== Proteins co-immunoprecipitated with HA-tagged CLUH from human HCT116 cells ==

HCT116 colon carcinoma cells stably expressing triple-HA-tagged mouse CLUH were lysed and the tagged protein was pulled down with anti-HA beads; parental cells without the tagged construct went through the same procedure as a background control. CLUH is a cytosolic RNA-binding protein that recognises mRNAs encoding nucleus-encoded mitochondrial proteins, and co-immunoprecipitation captures partners that stay bound through lysis and washing.

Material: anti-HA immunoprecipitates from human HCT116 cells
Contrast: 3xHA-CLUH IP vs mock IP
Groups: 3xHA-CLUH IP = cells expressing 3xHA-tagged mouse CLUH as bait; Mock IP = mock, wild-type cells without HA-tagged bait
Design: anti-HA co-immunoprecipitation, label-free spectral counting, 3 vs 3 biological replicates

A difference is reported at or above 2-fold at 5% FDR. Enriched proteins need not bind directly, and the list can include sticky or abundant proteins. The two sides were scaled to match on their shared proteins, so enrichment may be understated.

Of 3490 proteins compared, 3 were enriched.

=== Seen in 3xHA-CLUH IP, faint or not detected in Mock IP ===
gene_name	description	replicates_detected
CLUH	Clustered mitochondria protein homolog	3/3
SPAG5	Sperm-associated antigen 5	3/3
KNSTRN	Small kinetochore-associated protein	3/3

Besides the bait, SPAG5 (astrin) and KNSTRN (SKAP) are enriched; these two form a complex that binds microtubule plus ends and the mitotic spindle. The bait is the mouse protein, so CLUH peptides can come from the transgene as well as from endogenous human CLUH.